PP_0353, Exonuclease in Pseudomonas putida

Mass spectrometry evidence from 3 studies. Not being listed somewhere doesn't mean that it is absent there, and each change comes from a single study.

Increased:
* Pseudomonas putida KT2440 engineered strain 2595; 24 h vs 8 h in deepwell plates: quantified only in deepwell 24 h (n=3)
* Pseudomonas putida KT2440 engineered strain 2595; 48 h vs 8 h in deepwell plates: quantified only in deepwell 48 h (n=3)
* Pseudomonas putida KT2440 engineered strain 2595; 24 h vs 8 h in tubes: quantified only in tube 24 h (n=3)
* Pseudomonas putida KT2440 engineered strain 2595; 48 h vs 8 h in tubes: quantified only in tube 48 h (n=3)
* rhamnolipid-producing Pseudomonas putida JAG1 (KT2440 derivative) cells grown in M9 mineral medium; acetate vs glucose as sole carbon source: quantified only in Acetate (n=5)

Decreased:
* Pseudomonas putida KT2440 cells; 50 uM PQQ vs DMSO, start-phase culture: quantified only in DMSO start (n=4)